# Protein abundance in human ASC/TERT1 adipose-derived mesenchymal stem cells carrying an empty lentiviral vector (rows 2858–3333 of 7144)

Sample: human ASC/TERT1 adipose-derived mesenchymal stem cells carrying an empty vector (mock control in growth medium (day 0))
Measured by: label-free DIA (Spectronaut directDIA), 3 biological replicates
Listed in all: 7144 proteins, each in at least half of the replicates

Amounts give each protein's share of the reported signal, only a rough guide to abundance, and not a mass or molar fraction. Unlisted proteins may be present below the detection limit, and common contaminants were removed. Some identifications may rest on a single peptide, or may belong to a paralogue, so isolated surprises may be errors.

gene name	protein name	abundance (ppm)	found in
DBT	Lipoamide acyltransferase component of branched-chain alpha-keto acid dehydrogenase complex, mitochondrial	25	3/3
RILPL1	RILP-like protein 1	25	3/3
IKBKB	Inhibitor of nuclear factor kappa-B kinase subunit beta	25	3/3
CC2D1A	Coiled-coil and C2 domain-containing protein 1A	25	3/3
VCPIP1	Deubiquitinating protein VCPIP1	25	3/3
COASY	Bifunctional coenzyme A synthase	25	3/3
SLC2A1	Solute carrier family 2, facilitated glucose transporter member 1	25	3/3
IFITM2	Interferon-induced transmembrane protein 2	25	3/3
BOLA1	BolA-like protein 1	25	3/3
NEDD4L	E3 ubiquitin-protein ligase NEDD4-like	25	3/3
UBE2H	Ubiquitin-conjugating enzyme E2 H	25	3/3
EIF2D	Eukaryotic translation initiation factor 2D	25	3/3
NUBP2	Cytosolic Fe-S cluster assembly factor NUBP2	25	3/3
PIH1D1	PIH1 domain-containing protein 1	25	3/3
CNOT3	CCR4-NOT transcription complex subunit 3	25	3/3
KCMF1	E3 ubiquitin-protein ligase KCMF1	25	3/3
TMTC3	Protein O-mannosyl-transferase TMTC3	25	3/3
THOC2	THO complex subunit 2	25	3/3
PLAT	Tissue-type plasminogen activator	25	3/3
SLC39A7	Zinc transporter SLC39A7	25	3/3
GOLPH3L	Golgi phosphoprotein 3-like	25	3/3
NFKB1	Nuclear factor NF-kappa-B p105 subunit	25	3/3
NIP7	60S ribosome subunit biogenesis protein NIP7 homolog	25	3/3
H3-7	Histone H3-7	25	3/3
SDF2	Stromal cell-derived factor 2	25	3/3
PLRG1	Pleiotropic regulator 1	25	3/3
GK	Glycerol kinase	25	3/3
MAN2B2	Epididymis-specific alpha-mannosidase	25	3/3
FHOD1	FH1/FH2 domain-containing protein 1	25	3/3
STK38	Serine/threonine-protein kinase 38	25	3/3
RBM26	RNA-binding protein 26	25	3/3
HIF1AN	Hypoxia-inducible factor 1-alpha inhibitor	25	3/3
IFIT5	Interferon-induced protein with tetratricopeptide repeats 5	25	3/3
LAMP2	Lysosome-associated membrane glycoprotein 2	25	3/3
DTNBP1	Dysbindin	25	3/3
ECM1	Extracellular matrix protein 1	25	3/3
GTPBP4	GTP-binding protein 4	25	3/3
FRG1	Protein FRG1	25	3/3
LYPLA2	Acyl-protein thioesterase 2	25	3/3
CCDC86	Coiled-coil domain-containing protein 86	25	3/3
BAZ1B	Tyrosine-protein kinase BAZ1B	25	3/3
SLC30A1	Proton-coupled zinc antiporter SLC30A1	25	3/3
NOP16	Nucleolar protein 16	25	3/3
PUM1	Pumilio homolog 1	25	3/3
TRIM56	E3 ubiquitin-protein ligase TRIM56	25	3/3
ITPA	Inosine triphosphate pyrophosphatase	25	3/3
C12orf57	Protein C10	25	3/3
NSA2	Ribosome biogenesis protein NSA2 homolog	24	3/3
TRADD	Tumor necrosis factor receptor type 1-associated DEATH domain protein	24	3/3
AAMP	Angio-associated migratory cell protein	24	3/3
PLEKHA2	Pleckstrin homology domain-containing family A member 2	24	3/3
HS2ST1	Heparan sulfate 2-O-sulfotransferase 1	24	3/3
DDX56	Probable ATP-dependent RNA helicase DDX56	24	3/3
RABEP1	Rab GTPase-binding effector protein 1	24	3/3
MSH2	DNA mismatch repair protein Msh2	24	3/3
AKAP13	A-kinase anchor protein 13	24	3/3
NCOA5	Nuclear receptor coactivator 5	24	3/3
APOD	Apolipoprotein D	24	3/3
TGFBR2	TGF-beta receptor type-2	24	3/3
SLC27A1	Long-chain fatty acid transport protein 1	24	3/3
CNOT9	CCR4-NOT transcription complex subunit 9	24	3/3
ERGIC3	Endoplasmic reticulum-Golgi intermediate compartment protein 3	24	3/3
ACSF2	Medium-chain acyl-CoA ligase ACSF2, mitochondrial	24	3/3
SMCHD1	Structural maintenance of chromosomes flexible hinge domain-containing protein 1	24	3/3
NTMT1	N-terminal Xaa-Pro-Lys N-methyltransferase 1	24	3/3
MRPL10	Large ribosomal subunit protein uL10m	24	3/3
EDC3	Enhancer of mRNA-decapping protein 3	24	3/3
CAPS2	Calcyphosin-2	24	2/3
MPG	DNA-3-methyladenine glycosylase	24	3/3
CCDC188	Coiled-coil domain-containing protein 188	24	2/3
TTL	Tubulin--tyrosine ligase	24	3/3
ARHGAP12	Rho GTPase-activating protein 12	24	3/3
SLC2A10	Solute carrier family 2, facilitated glucose transporter member 10	24	3/3
ARPIN	Arpin	24	3/3
ERGIC2	Endoplasmic reticulum-Golgi intermediate compartment protein 2	24	3/3
CAMK1	Calcium/calmodulin-dependent protein kinase type 1	24	3/3
ASPSCR1	Tether containing UBX domain for GLUT4	24	3/3
TNPO2	Transportin-2	24	3/3
TSC22D4	TSC22 domain family protein 4	24	3/3
DNAJB6	DnaJ homolog subfamily B member 6	24	3/3
NOL7	U3 small nucleolar RNA-associated protein NOL7	24	3/3
GRN	Progranulin	24	3/3
EVA1A	Protein eva-1 homolog A	24	3/3
WDR13	WD repeat-containing protein 13	24	3/3
CEBPB	CCAAT/enhancer-binding protein beta	24	3/3
UBE2L6	Ubiquitin/ISG15-conjugating enzyme E2 L6	24	3/3
IQSEC2	IQ motif and SEC7 domain-containing protein 2	24	3/3
PDHA2	Pyruvate dehydrogenase E1 component subunit alpha, testis-specific form, mitochondrial	24	3/3
EMC6	ER membrane protein complex subunit 6	24	3/3
NUP50	Nuclear pore complex protein Nup50	24	3/3
IRS1	Insulin receptor substrate 1	24	3/3
SPECC1L	Cytospin-A	24	3/3
HIBCH	3-hydroxyisobutyryl-CoA hydrolase, mitochondrial	24	3/3
DNM1	Dynamin-1	24	3/3
LIMK1	LIM domain kinase 1	24	3/3
PPP2R5C	Serine/threonine-protein phosphatase 2A 56 kDa regulatory subunit gamma isoform	24	3/3
RGS10	Regulator of G-protein signaling 10	24	3/3
ZC3H15	Zinc finger CCCH domain-containing protein 15	24	3/3
AKT2	RAC-beta serine/threonine-protein kinase	24	3/3
PPP4R3A	Serine/threonine-protein phosphatase 4 regulatory subunit 3A	24	3/3
SMAD5	Mothers against decapentaplegic homolog 5	24	3/3
LHPP	Phospholysine phosphohistidine inorganic pyrophosphate phosphatase	24	3/3
ECSIT	Evolutionarily conserved signaling intermediate in Toll pathway, mitochondrial	24	3/3
NUP188	Nucleoporin NUP188	24	3/3
BRK1	Protein BRICK1	24	3/3
NMT2	Glycylpeptide N-tetradecanoyltransferase 2	24	3/3
WIPI2	WD repeat domain phosphoinositide-interacting protein 2	24	3/3
MTHFS	5-formyltetrahydrofolate cyclo-ligase	24	3/3
OTULIN	Ubiquitin thioesterase otulin	24	3/3
STAMBP	STAM-binding protein	24	3/3
NCDN	Neurochondrin	24	3/3
AKAP8	A-kinase anchor protein 8	24	3/3
SLC25A12	Electrogenic aspartate/glutamate antiporter SLC25A12, mitochondrial	24	3/3
PIN1	Peptidyl-prolyl cis-trans isomerase NIMA-interacting 1	23	3/3
UBE2R2	Ubiquitin-conjugating enzyme E2 R2	23	3/3
MRPS17	Small ribosomal subunit protein uS17m	23	3/3
NT5C2	Cytosolic purine 5'-nucleotidase	23	3/3
ADISSP	Adipose-secreted signaling protein	23	3/3
ZC3H18	Zinc finger CCCH domain-containing protein 18	23	3/3
STUB1	E3 ubiquitin-protein ligase CHIP	23	3/3
ILKAP	Integrin-linked kinase-associated serine/threonine phosphatase 2C	23	3/3
GTF2A2	Transcription initiation factor IIA subunit 2	23	3/3
DNAJA3	DnaJ homolog subfamily A member 3, mitochondrial	23	3/3
GNPTG	N-acetylglucosamine-1-phosphotransferase subunit gamma	23	3/3
BPGM	Bisphosphoglycerate mutase	23	3/3
ERLIN1	Erlin-1	23	3/3
XRN1	5'-3' exoribonuclease 1	23	3/3
SETD3	Actin-histidine N-methyltransferase	23	3/3
PPP1R12C	Protein phosphatase 1 regulatory subunit 12C	23	3/3
UGGT2	UDP-glucose:glycoprotein glucosyltransferase 2	23	3/3
BCL2L1	Bcl-2-like protein 1	23	3/3
TSR1	Pre-rRNA-processing protein TSR1 homolog	23	3/3
TECR	Very-long-chain enoyl-CoA reductase	23	3/3
GNA13	Guanine nucleotide-binding protein subunit alpha-13	23	3/3
ABHD16A	Phosphatidylserine lipase ABHD16A	23	3/3
MOV10	Helicase MOV-10	23	3/3
NT5C	5'(3')-deoxyribonucleotidase, cytosolic type	23	3/3
ATP13A1	Endoplasmic reticulum transmembrane helix translocase	23	3/3
FOCAD	Focadhesin	23	3/3
SPCS1	Signal peptidase complex subunit 1	23	3/3
ALDH16A1	Aldehyde dehydrogenase family 16 member A1	23	3/3
RPP30	Ribonuclease P protein subunit p30	23	3/3
MXRA8	Matrix remodeling-associated protein 8	23	3/3
FHIP2A	FHF complex subunit HOOK interacting protein 2A	23	3/3
PDCL	Phosducin-like protein	23	3/3
RFTN1	Raftlin	23	3/3
FKBP11	Peptidyl-prolyl cis-trans isomerase FKBP11	23	3/3
SENP3	Sentrin-specific protease 3	23	3/3
MRPL19	Large ribosomal subunit protein bL19m	23	3/3
TFG	Protein TFG	23	3/3
TXNL4A	Thioredoxin-like protein 4A	23	3/3
POLR2A	DNA-directed RNA polymerase II subunit RPB1	23	3/3
TCF12	Transcription factor 12	23	3/3
ABCF3	ATP-binding cassette sub-family F member 3	23	3/3
MAD2L1	Mitotic spindle assembly checkpoint protein MAD2A	23	3/3
TRIM44	Tripartite motif-containing protein 44	23	3/3
VPS33A	Vacuolar protein sorting-associated protein 33A	23	3/3
MRPL4	Large ribosomal subunit protein uL4m	23	3/3
STAG2	Cohesin subunit SA-2	23	3/3
RIOK3	Serine/threonine-protein kinase RIO3	23	3/3
PARP10	Protein mono-ADP-ribosyltransferase PARP10	23	3/3
MRPL1	Large ribosomal subunit protein uL1m	23	3/3
FUT8	Alpha-(1,6)-fucosyltransferase	23	3/3
REPS1	RalBP1-associated Eps domain-containing protein 1	23	3/3
PLEKHA5	Pleckstrin homology domain-containing family A member 5	23	3/3
SNAPIN	SNARE-associated protein Snapin	23	3/3
MICOS13	MICOS complex subunit MIC13	23	3/3
CD63	CD63 antigen	23	3/3
ADPRS	ADP-ribosylhydrolase ARH3	23	3/3
NFS1	Cysteine desulfurase	23	3/3
SNX17	Sorting nexin-17	23	3/3
ALG5	Dolichyl-phosphate beta-glucosyltransferase	23	3/3
ATG7	Ubiquitin-like modifier-activating enzyme ATG7	23	3/3
GPALPP1	GPALPP motifs-containing protein 1	23	3/3
GSTZ1	Maleylacetoacetate isomerase	23	3/3
MIPEP	Mitochondrial intermediate peptidase	23	3/3
DIS3L2	DIS3-like exonuclease 2	23	3/3
B3GLCT	Beta-1,3-glucosyltransferase	23	3/3
PPP2R1B	Serine/threonine-protein phosphatase 2A 65 kDa regulatory subunit A beta isoform	23	3/3
RPTOR	Regulatory-associated protein of mTOR	23	3/3
NDUFB7	NADH dehydrogenase [ubiquinone] 1 beta subcomplex subunit 7	23	3/3
CHAMP1	Chromosome alignment-maintaining phosphoprotein 1	23	3/3
THG1L	Probable tRNA(His) guanylyltransferase	23	3/3
CDK5	Cyclin-dependent kinase 5	23	3/3
RNF181	E3 ubiquitin-protein ligase RNF181	23	3/3
PALS2	Protein PALS2	23	3/3
SDCBP2	Syntenin-2	23	3/3
USP19	Ubiquitin carboxyl-terminal hydrolase 19	23	3/3
HDHD5	Haloacid dehalogenase-like hydrolase domain-containing 5	23	3/3
SLTM	SAFB-like transcription modulator	23	3/3
AGL	Glycogen debranching enzyme	23	3/3
CLCN7	H(+)/Cl(-) exchange transporter 7	23	3/3
USP47	Ubiquitin carboxyl-terminal hydrolase 47	23	3/3
DAPK3	Death-associated protein kinase 3	23	3/3
SURF4	Surfeit locus protein 4	23	3/3
NXF1	Nuclear RNA export factor 1	23	3/3
LRCH1	Leucine-rich repeat and calponin homology domain-containing protein 1	23	3/3
LUC7L3	Luc7-like protein 3	23	3/3
PXDN	Peroxidasin homolog	23	3/3
NIPSNAP3A	Protein NipSnap homolog 3A	22	3/3
GPN1	GPN-loop GTPase 1	22	3/3
MRPL58	Large ribosomal subunit protein mL62	22	3/3
ZNF638	Zinc finger protein 638	22	3/3
PPP1R8	Nuclear inhibitor of protein phosphatase 1	22	3/3
NCK1	SH2/SH3 adapter protein NCK1	22	3/3
COG8	Conserved oligomeric Golgi complex subunit 8	22	3/3
NDUFC2	NADH dehydrogenase [ubiquinone] 1 subunit C2	22	3/3
FAS	Tumor necrosis factor receptor superfamily member 6	22	3/3
MED20	Mediator of RNA polymerase II transcription subunit 20	22	3/3
NOC2L	Nucleolar complex protein 2 homolog	22	3/3
UBE4A	Ubiquitin conjugation factor E4 A	22	3/3
FOXK1	Forkhead box protein K1	22	3/3
DAD1	Dolichyl-diphosphooligosaccharide--protein glycosyltransferase subunit DAD1	22	3/3
TIMM8B	Mitochondrial import inner membrane translocase subunit Tim8 B	22	3/3
CDKN2AIP	CDKN2A-interacting protein	22	3/3
PCBD1	Pterin-4-alpha-carbinolamine dehydratase	22	3/3
STRN4	Striatin-4	22	3/3
PAK1IP1	p21-activated protein kinase-interacting protein 1	22	3/3
ZFR	Zinc finger RNA-binding protein	22	3/3
IFT56	Intraflagellar transport protein 56	22	3/3
HSD17B8	(3R)-3-hydroxyacyl-CoA dehydrogenase	22	3/3
GEMIN5	Gem-associated protein 5	22	3/3
TNPO3	Transportin-3	22	3/3
XRCC4	DNA repair protein XRCC4	22	3/3
PDHX	Pyruvate dehydrogenase protein X component, mitochondrial	22	3/3
RNF14	E3 ubiquitin-protein ligase RNF14	22	3/3
COG4	Conserved oligomeric Golgi complex subunit 4	22	3/3
NDUFB1	NADH dehydrogenase [ubiquinone] 1 beta subcomplex subunit 1	22	3/3
NFIC	Nuclear factor 1 C-type	22	3/3
OTUD6B	Deubiquitinase OTUD6B	22	3/3
FUT11	GDP-fucose protein O-fucosyltransferase 4	22	3/3
CDC73	Parafibromin	22	3/3
ATP6V0A2	V-type proton ATPase 116 kDa subunit a 2	22	3/3
RPS6KB1	Ribosomal protein S6 kinase beta-1	22	3/3
PEX5	Peroxisomal targeting signal 1 receptor	22	3/3
BLOC1S3	Biogenesis of lysosome-related organelles complex 1 subunit 3	22	3/3
MAPRE3	Microtubule-associated protein RP/EB family member 3	22	3/3
BCAM	Basal cell adhesion molecule	22	3/3
H3-3A	Histone H3.3	22	3/3
MRPL2	Large ribosomal subunit protein uL2m	22	3/3
NME3	Nucleoside diphosphate kinase 3	22	3/3
RPLP1	Large ribosomal subunit protein P1	22	3/3
EIF2B2	Translation initiation factor eIF2B subunit beta	22	3/3
NUMBL	Numb-like protein	22	3/3
TBC1D8B	TBC1 domain family member 8B	22	3/3
MAP3K20	Mitogen-activated protein kinase kinase kinase 20	22	3/3
NAGS	N-acetylglutamate synthase, mitochondrial	22	3/3
EXOC6B	Exocyst complex component 6B	22	3/3
TRA2A	Transformer-2 protein homolog alpha	22	3/3
DNAAF10	Dynein axonemal assembly factor 10	22	3/3
FAM136A	Protein FAM136A	22	3/3
NDUFAF3	NADH dehydrogenase [ubiquinone] 1 alpha subcomplex assembly factor 3	22	3/3
ACOX3	Peroxisomal acyl-coenzyme A oxidase 3	22	3/3
POLR2M	DNA-directed RNA polymerase II subunit GRINL1A, isoforms 4/5	22	3/3
TEX264	Testis-expressed protein 264	22	3/3
SCAF4	SR-related and CTD-associated factor 4	22	3/3
SMAD4	Mothers against decapentaplegic homolog 4	22	3/3
PBK	Lymphokine-activated killer T-cell-originated protein kinase	22	3/3
VRK1	Serine/threonine-protein kinase VRK1	22	3/3
EGLN1	Egl nine homolog 1	22	3/3
RRM2B	Ribonucleoside-diphosphate reductase subunit M2 B	22	3/3
KIAA1549L	UPF0606 protein KIAA1549L	22	3/3
WDR43	WD repeat-containing protein 43	22	3/3
NAGLU	Alpha-N-acetylglucosaminidase	21	3/3
CLPTM1	Putative lipid scramblase CLPTM1	21	3/3
LAMB2	Laminin subunit beta-2	21	3/3
NIFK	MKI67 FHA domain-interacting nucleolar phosphoprotein	21	3/3
ATG5	Autophagy protein 5	21	3/3
SMPD4	Sphingomyelin phosphodiesterase 4	21	3/3
CHD1L	Chromodomain-helicase-DNA-binding protein 1-like	21	3/3
LYAR	Cell growth-regulating nucleolar protein	21	3/3
RSRC2	Arginine/serine-rich coiled-coil protein 2	21	3/3
PAK4	Serine/threonine-protein kinase PAK 4	21	3/3
IQCG	Dynein regulatory complex protein 9	21	3/3
MYD88	Myeloid differentiation primary response protein MyD88	21	3/3
AFAP1	Actin filament-associated protein 1	21	3/3
CIC	Protein capicua homolog	21	3/3
NOP14	Nucleolar protein 14	21	3/3
AVEN	Cell death regulator Aven	21	3/3
RPE	Ribulose-phosphate 3-epimerase	21	3/3
COL16A1	Collagen alpha-1(XVI) chain	21	3/3
ASB17	Ankyrin repeat and SOCS box protein 17	21	3/3
DENND10	DENN domain-containing protein 10	21	3/3
ARHGAP5	Rho GTPase-activating protein 5	21	3/3
ABT1	Activator of basal transcription 1	21	3/3
HAGH	Hydroxyacylglutathione hydrolase, mitochondrial	21	3/3
PBDC1	Protein PBDC1	21	3/3
CTIF	CBP80/20-dependent translation initiation factor	21	3/3
CDK4	Cyclin-dependent kinase 4	21	3/3
CTR9	RNA polymerase-associated protein CTR9 homolog	21	3/3
GTF3C5	General transcription factor 3C polypeptide 5	21	3/3
TFB1M	Dimethyladenosine transferase 1, mitochondrial	21	3/3
DCTD	Deoxycytidylate deaminase	21	3/3
TBCE	Tubulin-specific chaperone E	21	3/3
DDI2	Protein DDI1 homolog 2	21	3/3
CHMP7	Charged multivesicular body protein 7	21	3/3
RPL7L1	Ribosomal protein uL30-like	21	3/3
GSPT2	Eukaryotic peptide chain release factor GTP-binding subunit ERF3B	21	3/3
CNPY4	Protein canopy homolog 4	21	3/3
EXOC5	Exocyst complex component 5	21	3/3
SURF6	Surfeit locus protein 6	21	3/3
NUDT3	Diphosphoinositol polyphosphate phosphohydrolase 1	21	3/3
MYCBP2	E3 ubiquitin-protein ligase MYCBP2	21	3/3
PTER	N-acetyltaurine hydrolase	21	3/3
C8orf82	UPF0598 protein C8orf82	21	3/3
POGLUT2	Protein O-glucosyltransferase 2	21	3/3
ALKBH5	RNA demethylase ALKBH5	21	3/3
FBXL3	F-box/LRR-repeat protein 3	21	2/3
ADA	Adenosine deaminase	21	3/3
C11orf54	Ester hydrolase C11orf54	21	3/3
NDUFA8	NADH dehydrogenase [ubiquinone] 1 alpha subcomplex subunit 8	21	3/3
CTNNBL1	Beta-catenin-like protein 1	21	3/3
GALNS	N-acetylgalactosamine-6-sulfatase	21	3/3
SORT1	Sortilin	21	3/3
NLE1	Notchless protein homolog 1	21	3/3
C19orf25	UPF0449 protein C19orf25	21	3/3
PSMB5	Proteasome subunit beta type-5	21	3/3
SLFN5	Schlafen family member 5	21	3/3
NECTIN3	Nectin-3	21	3/3
RAB4A	Ras-related protein Rab-4A	21	3/3
SHPK	Sedoheptulokinase	21	3/3
EI24	Etoposide-induced protein 2.4 homolog	21	3/3
ARMC10	Armadillo repeat-containing protein 10	21	3/3
STX10	Syntaxin-10	21	3/3
CHD6	Chromodomain-helicase-DNA-binding protein 6	21	3/3
PLGRKT	Plasminogen receptor (KT)	21	3/3
CD276	CD276 antigen	21	3/3
ATXN1	Ataxin-1	21	3/3
UBAC2	Ubiquitin-associated domain-containing protein 2	21	3/3
SMARCA5	SWI/SNF-related matrix-associated actin-dependent regulator of chromatin subfamily A member 5	21	3/3
MICAL1	[F-actin]-monooxygenase MICAL1	21	3/3
NIPSNAP1	Protein NipSnap homolog 1	21	3/3
CNIH4	Protein cornichon homolog 4	21	3/3
SOX13	Transcription factor SOX-13	21	2/3
RNF214	RING finger protein 214	21	3/3
UBE3C	Ubiquitin-protein ligase E3C	21	3/3
NOSIP	Nitric oxide synthase-interacting protein	21	3/3
TLE3	Transducin-like enhancer protein 3	21	3/3
NCOR2	Nuclear receptor corepressor 2	21	3/3
INTS5	Integrator complex subunit 5	21	3/3
NECTIN2	Nectin-2	21	3/3
SUN1	SUN domain-containing protein 1	21	3/3
SSH3	Protein phosphatase Slingshot homolog 3	21	3/3
COMMD3	COMM domain-containing protein 3	21	3/3
APEX2	DNA-(apurinic or apyrimidinic site) endonuclease 2	21	3/3
SRC	Proto-oncogene tyrosine-protein kinase Src	20	3/3
NDUFAF7	Protein arginine methyltransferase NDUFAF7, mitochondrial	20	3/3
PARN	Poly(A)-specific ribonuclease PARN	20	3/3
DRAP1	Dr1-associated corepressor	20	3/3
PTPN9	Tyrosine-protein phosphatase non-receptor type 9	20	3/3
NXT2/NXT1	NTF2-related export protein 2	20	3/3
ACSF3	Malonate--CoA ligase ACSF3, mitochondrial	20	3/3
SEPTIN10	Septin-10	20	3/3
EIPR1	EARP and GARP complex-interacting protein 1	20	3/3
ME3	NADP-dependent malic enzyme, mitochondrial	20	3/3
SIPA1L1	Signal-induced proliferation-associated 1-like protein 1	20	3/3
MNDA	Myeloid cell nuclear differentiation antigen	20	3/3
OAS3	2'-5'-oligoadenylate synthase 3	20	3/3
HSDL1	Inactive hydroxysteroid dehydrogenase-like protein 1	20	3/3
TCEAL4	Transcription elongation factor A protein-like 4	20	3/3
BCAS2	Pre-mRNA-splicing factor SPF27	20	3/3
NR2C2AP	Nuclear receptor 2C2-associated protein	20	3/3
SUPT5H	Transcription elongation factor SPT5	20	3/3
SSU72	RNA polymerase II subunit A C-terminal domain phosphatase SSU72	20	3/3
MINK1	Misshapen-like kinase 1	20	3/3
TLK2	Serine/threonine-protein kinase tousled-like 2	20	3/3
DNAJB2	DnaJ homolog subfamily B member 2	20	3/3
ALG2	Alpha-1,3/1,6-mannosyltransferase ALG2	20	3/3
ASF1A	Histone chaperone ASF1A	20	3/3
PI4KA	Phosphatidylinositol 4-kinase alpha	20	3/3
CTBP2	C-terminal-binding protein 2	20	3/3
RBPMS	RNA-binding protein with multiple splicing	20	3/3
PGGT1B	Geranylgeranyl transferase type-1 subunit beta	20	3/3
ZFYVE16	Zinc finger FYVE domain-containing protein 16	20	3/3
NUDT16	U8 snoRNA-decapping enzyme	20	3/3
ACADVL	Very long-chain specific acyl-CoA dehydrogenase, mitochondrial	20	3/3
NDUFV3	NADH dehydrogenase [ubiquinone] flavoprotein 3, mitochondrial	20	3/3
KMT2B	Histone-lysine N-methyltransferase 2B	20	3/3
TRIM2	Tripartite motif-containing protein 2	20	3/3
STAT5B	Signal transducer and activator of transcription 5B	20	3/3
TM9SF1	Transmembrane 9 superfamily member 1	20	3/3
MTFR1L	Mitochondrial fission regulator 1-like	20	3/3
RELL1	RELT-like protein 1	20	3/3
BLOC1S5	Biogenesis of lysosome-related organelles complex 1 subunit 5	20	3/3
ZFAND1	AN1-type zinc finger protein 1	20	3/3
NUDT2	Bis(5'-nucleosyl)-tetraphosphatase [asymmetrical]	20	3/3
TWIST1/TWIST2	Twist-related protein 1	20	3/3
COMMD10	COMM domain-containing protein 10	20	3/3
NMD3	60S ribosomal export protein NMD3	20	3/3
CAB39	Calcium-binding protein 39	20	3/3
MACROH2A2	Core histone macro-H2A.2	20	3/3
RELB	Transcription factor RelB	20	3/3
LIG3	DNA ligase 3	20	3/3
PPM1F	Protein phosphatase 1F	20	3/3
ARHGEF18	Rho guanine nucleotide exchange factor 18	20	3/3
SACS	Sacsin	20	3/3
YIF1A	Protein YIF1A	20	3/3
CDC23	Cell division cycle protein 23 homolog	20	3/3
SERPINB9	Serpin B9	20	3/3
TFIP11	Tuftelin-interacting protein 11	20	3/3
MGST3	Glutathione S-transferase 3, mitochondrial	20	3/3
NEU1	Sialidase-1	20	3/3
DDX41	Probable ATP-dependent RNA helicase DDX41	20	3/3
SMC2	Structural maintenance of chromosomes protein 2	20	3/3
ZC3H4	Zinc finger CCCH domain-containing protein 4	20	3/3
GCC2	GRIP and coiled-coil domain-containing protein 2	20	3/3
MRPL28	Large ribosomal subunit protein bL28m	20	3/3
UFSP2	Ufm1-specific protease 2	20	3/3
PSMG3	Proteasome assembly chaperone 3	20	3/3
IVD	Isovaleryl-CoA dehydrogenase, mitochondrial	20	3/3
SNF8	Vacuolar-sorting protein SNF8	20	3/3
SEC63	Translocation protein SEC63 homolog	20	3/3
PHLDB2	Pleckstrin homology-like domain family B member 2	20	3/3
AKAP8L	A-kinase anchor protein 8-like	20	3/3
CPSF2	Cleavage and polyadenylation specificity factor subunit 2	20	3/3
LPAR1	Lysophosphatidic acid receptor 1	20	3/3
SLC16A1	Monocarboxylate transporter 1	20	3/3
DOHH	Deoxyhypusine hydroxylase	20	3/3
GPM6B	Neuronal membrane glycoprotein M6-b	20	3/3
PPP3CC	Serine/threonine-protein phosphatase 2B catalytic subunit gamma isoform	20	3/3
SEC61A1	Protein transport protein Sec61 subunit alpha isoform 1	20	3/3
MINDY3	Ubiquitin carboxyl-terminal hydrolase MINDY-3	20	3/3
ABLIM3	Actin-binding LIM protein 3	20	3/3
OXR1	Oxidation resistance protein 1	20	3/3
CELF1	CUGBP Elav-like family member 1	20	3/3
MRPL33	Large ribosomal subunit protein bL33m	20	3/3
MAIP1	m-AAA protease-interacting protein 1, mitochondrial	20	3/3
SMARCE1	SWI/SNF-related matrix-associated actin-dependent regulator of chromatin subfamily E member 1	20	3/3
P4HTM	Transmembrane prolyl 4-hydroxylase	20	3/3
LCMT1	Leucine carboxyl methyltransferase 1	20	3/3
MAN2B1	Lysosomal alpha-mannosidase	20	3/3
INIP	SOSS complex subunit C	20	3/3
RAB27A	Ras-related protein Rab-27A	20	3/3
CASP4	Caspase-4	20	3/3
TCP11L1	T-complex protein 11-like protein 1	20	3/3
ACSS2	Acetyl-coenzyme A synthetase, cytoplasmic	20	3/3
KNTC1	Kinetochore-associated protein 1	20	3/3
AUP1	Lipid droplet-regulating VLDL assembly factor AUP1	20	3/3
NGLY1	Peptide-N(4)-(N-acetyl-beta-glucosaminyl)asparagine amidase	20	3/3
THOC6	THO complex subunit 6	20	3/3
ARB2A	Cotranscriptional regulator ARB2A	20	3/3
LIN7A	Protein lin-7 homolog A	20	3/3
DDX54	ATP-dependent RNA helicase DDX54	20	3/3
CASR	Extracellular calcium-sensing receptor	20	2/3
POLB	DNA polymerase beta	20	3/3
SCAMP1	Secretory carrier-associated membrane protein 1	20	3/3
FNBP1L	Formin-binding protein 1-like	20	3/3
CCPG1	Cell cycle progression protein 1	20	3/3
TRMT61A	tRNA (adenine(58)-N(1))-methyltransferase catalytic subunit TRMT61A	20	3/3
HPS6	BLOC-2 complex member HPS6	19	3/3
BORCS7	BLOC-1-related complex subunit 7	19	3/3
SUGP2	SURP and G-patch domain-containing protein 2	19	3/3
ACAD11	Acyl-CoA dehydrogenase family member 11	19	3/3
CUTA	Protein CutA	19	3/3
COG5	Conserved oligomeric Golgi complex subunit 5	19	3/3
CSNK2A2	Casein kinase II subunit alpha'	19	3/3
NUDT9	ADP-ribose pyrophosphatase, mitochondrial	19	3/3
NELFB	Negative elongation factor B	19	3/3
KTI12	Protein KTI12 homolog	19	3/3
TRPV2	Transient receptor potential cation channel subfamily V member 2	19	3/3
EXOSC4	Exosome complex component RRP41	19	3/3
CCN2	CCN family member 2	19	3/3
FNTB	Protein farnesyltransferase subunit beta	19	3/3
ANTXR2	Anthrax toxin receptor 2	19	3/3
GATAD2B	Transcriptional repressor p66-beta	19	3/3
MBOAT7	Membrane-bound acylglycerophosphatidylinositol O-acyltransferase MBOAT7	19	3/3
SF3B5	Splicing factor 3B subunit 5	19	3/3
OGFR	Opioid growth factor receptor	19	3/3
ZBTB8OS	Protein archease	19	3/3
RBM15	RNA-binding protein 15	19	3/3
TOMM34	Mitochondrial import receptor subunit TOM34	19	3/3
RAB8B	Ras-related protein Rab-8B	19	3/3
USP35	Ubiquitin carboxyl-terminal hydrolase 35	19	3/3
SYNJ2	Synaptojanin-2	19	3/3
HDDC2	5'-deoxynucleotidase HDDC2	19	3/3
MYEF2	Myelin expression factor 2	19	3/3